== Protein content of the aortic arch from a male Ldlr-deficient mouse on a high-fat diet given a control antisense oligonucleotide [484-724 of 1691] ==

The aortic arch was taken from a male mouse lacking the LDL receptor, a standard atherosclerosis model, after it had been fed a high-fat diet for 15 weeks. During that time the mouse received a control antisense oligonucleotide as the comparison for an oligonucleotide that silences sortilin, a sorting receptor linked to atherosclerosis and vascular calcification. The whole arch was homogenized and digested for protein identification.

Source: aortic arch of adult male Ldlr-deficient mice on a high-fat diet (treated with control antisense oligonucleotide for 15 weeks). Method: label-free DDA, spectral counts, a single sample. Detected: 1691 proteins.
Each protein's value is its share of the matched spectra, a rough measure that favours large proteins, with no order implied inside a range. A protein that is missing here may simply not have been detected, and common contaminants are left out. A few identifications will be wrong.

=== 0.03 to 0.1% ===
ABI family member 3 binding protein (Abi3bp) [A0A338P6S8]; 3-ketoacyl-CoA thiolase A, peroxisomal (Acaa1a) [Q921H8]; ATP-citrate synthase (Acly) [Q91V92]; Alpha-centractin (Actr1a) [P61164]; Alcohol dehydrogenase class-3 (Adh5) [P28474]; Adenosine kinase (Adk) [P55264]; Adenosylhomocysteinase (Ahcy) [P50247]; Aminoacyl tRNA synthase complex-interacting multifunctional protein 1 (Aimp1) [P31230]; Alpha-aminoadipic semialdehyde dehydrogenase (Aldh7a1) [Q9DBF1]; AP-2 complex subunit alpha-2 (Ap2a2) [P17427]; Coatomer subunit delta (Arcn1) [Q5XJY5]; Rho GTPase-activating protein 1 (Arhgap1) [Q5FWK3]; Rho GTPase-activating protein 25 (Arhgap25) [Q8BYW1]; Actin-related protein 2/3 complex subunit 1B (Arpc1b) [Q9WV32]; Actin-related protein 2/3 complex subunit 2 (Arpc2) [Q9CVB6]; Actin-related protein 2/3 complex subunit 5 (Arpc5) [Q9CPW4]; Acid ceramidase (Asah1) [Q9WV54]; ATP synthase peripheral stalk subunit d, mitochondrial (Atp5pd) [Q9DCX2]; ATP synthase peripheral stalk subunit F6, mitochondrial (Atp5pf) [P97450]; ATP synthase peripheral stalk subunit OSCP, mitochondrial (Atp5po) [Q9DB20]; V-type proton ATPase subunit C 1 (Atp6v1c1) [Q9Z1G3]; V-type proton ATPase subunit E 1 (Atp6v1e1) [P50518]; Brain acid soluble protein 1 (Basp1) [Q91XV3]; Biliverdin reductase A (Blvra) [Q9CY64]; F-actin-capping protein subunit alpha-1 (Capza1) [P47753]; F-actin-capping protein subunit alpha-2 (Capza2) [P47754]; Caveolin-1 (Cav1) [P49817]; T-complex protein 1 subunit eta (Cct7) [P80313]; Cell division control protein 42 homolog (Cdc42) [P60766].
Phosphatidate cytidylyltransferase 2 (Cds2) [Q99L43]; Carboxylesterase 1C (Ces1c) [P23953]; Complement factor B (Cfb) [P04186]; Chloride intracellular channel protein 1 (Clic1) [Q9Z1Q5]; CAP-Gly domain-containing linker protein 1 (Clip1) [Q922J3]; Calponin-2 (Cnn2) [Q08093]; Procollagen galactosyltransferase 1 (Colgalt1) [Q8K297]; Coronin-1A (Coro1a) [O89053]; Coronin-1B (Coro1b) [Q9WUM3]; Coactosin-like protein (Cotl1) [Q9CQI6]; Cytochrome c oxidase subunit 4 isoform 1, mitochondrial (Cox4i1) [P19783]; Cysteine-rich protein 2 (Crip2) [Q9DCT8]; Catenin alpha-1 (Ctnna1) [P26231]; Pro-cathepsin H (Ctsh) [P49935]; Procathepsin L (Ctsl) [P06797]; Src substrate cortactin (Cttn) [Q60598]; Cytochrome b5 (Cyb5a) [P56395]; Cytochrome c1, heme protein, mitochondrial (Cyc1) [Q9D0M3]; Dystroglycan 1 (Dag1) [Q62165]; Aspartate--tRNA ligase, cytoplasmic (Dars1) [Q922B2]; Putative hydrolase DDAH2 (Ddah2) [Q99LD8]; Dolichyl-diphosphooligosaccharide--protein glycosyltransferase 48 kDa subunit (Ddost) [O54734]; 2,4-dienoyl-CoA reductase [(3E)-enoyl-CoA-producing], mitochondrial (Decr1) [Q9CQ62]; Dihydrolipoyllysine-residue acetyltransferase component of pyruvate dehydrogenase complex, mitochondrial (Dlat) [Q8BMF4]; Dihydrolipoyl dehydrogenase, mitochondrial (Dld) [O08749]; Dihydrolipoyllysine-residue succinyltransferase component of 2-oxoglutarate dehydrogenase complex, mitochondrial (Dlst) [Q9D2G2]; DnaJ homolog subfamily A member 2 (Dnaja2) [Q9QYJ0]; Aspartyl aminopeptidase (Dnpep) [Q9Z2W0]; Dipeptidase 1 (Dpep1) [P31428].
Dipeptidyl peptidase 2 (Dpp7) [Q9ET22]; Cytoplasmic dynein 1 intermediate chain 2 (Dync1i2) [O88487]; Cytoplasmic dynein 1 light intermediate chain 1 (Dync1li1) [Q8R1Q8]; Dysferlin (Dysf) [Q9ESD7]; Delta(3,5)-Delta(2,4)-dienoyl-CoA isomerase, mitochondrial (Ech1) [O35459]; Elongation factor 1-delta (Eef1d) [P57776]; 116 kDa U5 small nuclear ribonucleoprotein component (Eftud2) [O08810]; Eukaryotic translation initiation factor 3 subunit B (Eif3b) [Q8JZQ9]; Eukaryotic translation initiation factor 3 subunit E (Eif3e) [P60229]; Eukaryotic translation initiation factor 3 subunit L (Eif3l) [Q8QZY1]; Eukaryotic translation initiation factor 5A-1 (Eif5a) [P63242]; Echinoderm microtubule-associated protein-like 1 (Eml1) [Q05BC3]; Protein enabled homolog (Enah) [Q03173]; Endonuclease domain-containing 1 protein (Endod1) [Q8C522]; Ectonucleoside triphosphate diphosphohydrolase 1 (Entpd1) [P55772]; Bifunctional epoxide hydrolase 2 (Ephx2) [P34914]; Endoplasmic reticulum resident protein 44 (Erp44) [Q9D1Q6]; S-formylglutathione hydrolase (Esd) [Q9R0P3]; Fatty acid-binding protein, adipocyte (Fabp4) [P04117]; Fibulin-1 (Fbln1) [Q08879]; Fibulin-2 (Fbln2) [P37889]; Four and a half LIM domains protein 1 (Fhl1) [P97447]; Filamin A-interacting protein 1-like (Filip1l) [Q6P6L0]; Protein flightless-1 homolog (Flii) [Q9JJ28]; Flavin-containing monooxygenase 3 (Fmo3) [P97501]; Fibronectin type III domain-containing protein 1 (Fndc1) [A0A6I8MWX0]; Ras GTPase-activating protein-binding protein 1 (G3bp1) [P97855]; Lysosomal alpha-glucosidase (Gaa) [P70699]; Glutamine amidotransferase-like class 1 domain-containing protein 3, mitochondrial (Gatd3) [Q9D172].
Guanylate-binding protein 2 (Gbp2) [Q9Z0E6]; Stalled ribosome sensor GCN1 (Gcn1) [E9PVA8]; Guanine deaminase (Gda) [Q9R111]; Golgi apparatus protein 1 (Glg1) [Q61543]; Glyoxalase domain-containing protein 4 (Glod4) [Q9CPV4]; Guanine nucleotide-binding protein G(I)/G(S)/G(T) subunit beta-1 (Gnb1) [P62874]; Golgi reassembly-stacking protein 2 (Gorasp2) [Q99JX3]; Glypican-6 (Gpc6) [Q9R087]; Transmembrane glycoprotein NMB (Gpnmb) [Q99P91]; Glutathione peroxidase 1 (Gpx1) [P11352]; Glutathione S-transferase theta-1 (Gstt1) [Q64471]; Guanylate cyclase soluble subunit alpha-1 (Gucy1a1) [Q9ERL9]; Histone H1.4 (H1-4) [P43274]; H-2 class I histocompatibility antigen, D-B alpha chain (H2-D1) [P01899]; Histone H2AX (H2ax) [P27661]; Histone H4 (H4c1) [P62806]; Beta-hexosaminidase subunit beta (Hexb) [P20060]; 3-hydroxyisobutyrate dehydrogenase, mitochondrial (Hibadh) [Q99L13]; Heme oxygenase 2 (Hmox2) [O70252]; Heterogeneous nuclear ribonucleoprotein A/B (Hnrnpab) [Q99020]; Heterogeneous nuclear ribonucleoprotein U-like protein 2 (Hnrnpul2) [Q00PI9]; Hypoxanthine-guanine phosphoribosyltransferase (Hprt1) [P00493]; Estradiol 17-beta-dehydrogenase 11 (Hsd17b11) [Q9EQ06]; Serine protease HTRA1 (Htra1) [Q9R118]; Isocitrate dehydrogenase [NAD] subunit alpha, mitochondrial (Idh3a) [Q9D6R2]; Isocitrate dehydrogenase (Idh3b) [Q91VA7]; Immunoglobulin heavy constant mu (Ighm) [P01872]; Importin-5 (Ipo5) [Q8BKC5]; Inositol 1,4,5-triphosphate receptor associated 1 (Irag1) [Q9WUX5].
Integrin alpha-3 (Itga3) [Q62470]; Integrin beta-5 (Itgb5) [O70309]; Inter-alpha-trypsin inhibitor heavy chain H3 (Itih3) [Q61704]; Isovaleryl-CoA dehydrogenase, mitochondrial (Ivd) [Q9JHI5]; Kinectin (Ktn1) [Q61595]; Cytosol aminopeptidase (Lap3) [Q9CPY7]; Leucine--tRNA ligase, cytoplasmic (Lars1) [Q8BMJ2]; Protein ERGIC-53 (Lman1) [Q9D0F3]; Lon protease homolog, mitochondrial (Lonp1) [Q8CGK3]; Leucine-rich PPR motif-containing protein, mitochondrial (Lrpprc) [Q6PB66]; Lymphocyte-specific protein 1 (Lsp1) [P19973]; Latent-transforming growth factor beta-binding protein 4 (Ltbp4) [Q8K4G1]; Amine oxidase [flavin-containing] A (Maoa) [Q64133]; Amine oxidase [flavin-containing] B (Maob) [Q8BW75]; Microtubule-associated protein RP/EB family member 1 (Mapre1) [Q61166]; Malate dehydrogenase, cytoplasmic (Mdh1) [P14152]; NADP-dependent malic enzyme (Me1) [P06801]; Matrix Gla protein (Mgp) [P19788]; Macrophage mannose receptor 1 (Mrc1) [Q61830]; Alpha-N-acetylglucosaminidase (Naglu) [O88325]; Nicotinamide phosphoribosyltransferase (Nampt) [Q99KQ4]; Nucleosome assembly protein 1-like 1 (Nap1l1) [P28656]; Nucleosome assembly protein 1-like 4 (Nap1l4) [Q78ZA7]; Alpha-soluble NSF attachment protein (Napa) [Q9DB05]; ATP-dependent (S)-NAD(P)H-hydrate dehydratase (Naxd) [Q9CZ42]; Protein NDRG2 (Ndrg2) [Q9QYG0]; NADH dehydrogenase [ubiquinone] 1 alpha subcomplex subunit 10, mitochondrial (Ndufa10) [Q99LC3]; NADH dehydrogenase [ubiquinone] 1 alpha subcomplex subunit 13 (Ndufa13) [Q9ERS2]; NADH-ubiquinone oxidoreductase 75 kDa subunit, mitochondrial (Ndufs1) [Q91VD9].
Obg-like ATPase 1 (Ola1) [Q9CZ30]; Dynamin-like GTPase OPA1, mitochondrial (Opa1) [P58281]; Pre-B-cell leukemia transcription factor-interacting protein 1 (Pbxip1) [Q3TVI8]; Poly(rC)-binding protein 1 (Pcbp1) [P60335]; Propionyl-CoA carboxylase alpha chain, mitochondrial (Pcca) [Q91ZA3]; Propionyl-CoA carboxylase beta chain, mitochondrial (Pccb) [Q99MN9]; Platelet-derived growth factor receptor beta (Pdgfrb) [P05622]; Pyruvate dehydrogenase E1 component subunit alpha, somatic form, mitochondrial (Pdha1) [P35486]; ATP-dependent 6-phosphofructokinase, platelet type (Pfkp) [Q9WUA3]; 6-phosphogluconate dehydrogenase, decarboxylating (Pgd) [Q9DCD0]; Phosphoglucomutase-1 (Pgm1) [Q9D0F9]; Membrane-associated progesterone receptor component 1 (Pgrmc1) [O55022]; Prohibitin-2 (Phb2) [O35129]; Phosphatidylinositol-binding clathrin assembly protein (Picalm) [Q7M6Y3]; Phosphatidylinositol transfer protein alpha isoform (Pitpna) [P53810]; Putative phospholipase B-like 2 (Plbd2) [Q3TCN2]; 1-phosphatidylinositol 4,5-bisphosphate phosphodiesterase (Plcb4) [Q91UZ1]; Phospholipid transfer protein (Pltp) [P55065]; Protein phosphatase 1 regulatory subunit 14A (Ppp1r14a) [Q91VC7]; Protein phosphatase 1 regulatory subunit 7 (Ppp1r7) [Q3UM45]; Thioredoxin-dependent peroxide reductase, mitochondrial (Prdx3) [P20108]; cAMP-dependent protein kinase type II-alpha regulatory subunit (Prkar2a) [P12367]; Pre-mRNA-processing-splicing factor 8 (Prpf8) [Q99PV0]; Proteasome subunit alpha type-5 (Psma5) [Q9Z2U1]; Proteasome subunit alpha type-6 (Psma6) [Q9QUM9]; Proteasome subunit beta type-1 (Psmb1) [O09061]; 26S proteasome non-ATPase regulatory subunit 3 (Psmd3) [P14685]; Prothymosin alpha (Ptma) [P26350]; Tyrosine-protein phosphatase non-receptor type 6 (Ptpn6) [P29351].
Ig-like domain-containing protein (Q8C306); Glutamine--tRNA ligase (Qars1) [Q8BML9]; Ras-related protein Rab-2A (Rab2a) [P53994]; Ras-related protein Rab-5C (Rab5c) [P35278]; Small ribosomal subunit protein RACK1 (Rack1) [P68040]; Arginine--tRNA ligase, cytoplasmic (Rars1) [Q9D0I9]; Histone-binding protein RBBP7 (Rbbp7) [Q60973]; Radixin (Rdx) [P26043]; Transforming protein RhoA (Rhoa) [Q9QUI0]; Large ribosomal subunit protein uL3 (Rpl3) [P27659]; Large ribosomal subunit protein uL4 (Rpl4) [Q9D8E6]; Large ribosomal subunit protein uL18 (Rpl5) [P47962]; Large ribosomal subunit protein eL6 (Rpl6) [P47911]; Large ribosomal subunit protein uL30 (Rpl7) [P14148]; Large ribosomal subunit protein P2 (Rplp2) [P99027]; Small ribosomal subunit protein uS13 (Rps18) [P62270]; Ubiquitin-ribosomal protein eS31 fusion protein (Rps27a) [P62983]; Small ribosomal subunit protein eS1 (Rps3a) [P97351]; Small ribosomal subunit protein uS2 (Rpsa) [P14206]; Ras-related protein R-Ras (Rras) [P10833]; Protein S100-A11 (S100a11) [P50543]; Deoxynucleoside triphosphate triphosphohydrolase SAMHD1 (Samhd1) [Q60710]; Lysosome membrane protein 2 (Scarb2) [O35114]; Septin-11 (Septin11) [Q8C1B7]; Septin-2 (Septin2) [P42208]; Alpha-1-antitrypsin 1-1 (Serpina1a) [P07758]; Alpha-1-antitrypsin 1-5 (Serpina1e) [Q00898]; Leukocyte elastase inhibitor (Serpinb9) [O08797]; Antithrombin-III (Serpinc1) [P32261].
Protein SET (Set) [Q9EQU5]; Delta-sarcoglycan (Sgcd) [P82347]; Adapter Sh3bgrl (Sh3bgrl) [Q9JJU8]; Endophilin-B1 (Sh3glb1) [Q9JK48]; S-phase kinase-associated protein 1 (Skp1) [Q9WTX5]; ADP/ATP translocase 2 (Slc25a5) [P51881]; Structural maintenance of chromosomes protein 1A (Smc1a) [Q9CU62]; U5 small nuclear ribonucleoprotein 200 kDa helicase (Snrnp200) [Q6P4T2]; Beta-1-syntrophin (Sntb1) [Q99L88]; Sorting nexin-1 (Snx1) [Q9WV80]; Sorting nexin-2 (Snx2) [Q9CWK8]; Superoxide dismutase [Mn], mitochondrial (Sod2) [P09671]; Sulfide:quinone oxidoreductase, mitochondrial (Sqor) [Q9R112]; Lupus La protein homolog (Ssb) [P32067]; Serine-threonine kinase receptor-associated protein (Strap) [Q9Z1Z2]; Syntaxin-12 (Stx12) [Q9ER00]; Syntaxin-7 (Stx7) [O70439]; Threonine--tRNA ligase 1, cytoplasmic (Tars1) [Q9D0R2]; Testin (Tes) [P47226]; Protein-glutamine gamma-glutamyltransferase 2 (Tgm2) [P21981]; Talin-2 (Tln2) [Q71LX4]; Transmembrane emp24 domain-containing protein 2 (Tmed2) [Q9R0Q3]; Tropomodulin-3 (Tmod3) [Q9JHJ0]; Lamina-associated polypeptide 2, isoforms beta/delta/epsilon/gamma (Tmpo) [Q61029]; 182 kDa tankyrase-1-binding protein (Tnks1bp1) [P58871]; Tumor protein D54 (Tpd52l2) [Q9CYZ2]; Transthyretin (Ttr) [P07309]; Tubulin beta-3 chain (Tubb3) [Q9ERD7]; Thioredoxin domain-containing protein 5 (Txndc5) [Q91W90].
Thioredoxin-like protein 1 (Txnl1) [Q8CDN6]; SUMO-activating enzyme subunit 2 (Uba2) [Q9Z1F9]; UTP--glucose-1-phosphate uridylyltransferase (Ugp2) [Q91ZJ5]; Protein unc-45 homolog A (Unc45a) [Q99KD5]; Vesicle-associated membrane protein-associated protein A (Vapa) [Q9WV55]; von Willebrand factor A domain-containing protein 1 (Vwa1) [Q8R2Z5]; Xanthine dehydrogenase/oxidase (Xdh) [Q00519]; Tyrosine--tRNA ligase, cytoplasmic (Yars1) [Q91WQ3]; 14-3-3 protein gamma (Ywhag) [P61982].